**Trypanosoma cruzi GMP phosphodiesterase delta subunit domain-containing protein (C4B63_9g244)**

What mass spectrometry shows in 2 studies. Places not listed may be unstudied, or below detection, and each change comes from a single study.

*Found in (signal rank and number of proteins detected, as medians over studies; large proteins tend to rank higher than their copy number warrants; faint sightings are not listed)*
trypomastigotes	rank 760 of 2300 (1 study)
cultured cells (Trypanosoma cruzi with Rattus norvegicus)	rank 930 of 3100 (1 study)
cultured cells	rank 1000 of 3200 (1 study)